**CTHT_0068820 – 26S proteasome regulatory subunit 4 homolog, Chaetomium thermophilum**

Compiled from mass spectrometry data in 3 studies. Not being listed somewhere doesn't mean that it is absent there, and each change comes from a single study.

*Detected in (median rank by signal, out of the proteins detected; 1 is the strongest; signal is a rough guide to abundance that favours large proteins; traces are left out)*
cultured cells; rank 760 of 5000 (1 study)
mycelium; rank 860 of 3700 (1 study)

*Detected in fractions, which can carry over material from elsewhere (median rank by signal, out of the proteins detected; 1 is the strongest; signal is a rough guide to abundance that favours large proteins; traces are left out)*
cultured cells, high-molecular-weight SEC fractions; rank 140 of 3000 (1 study)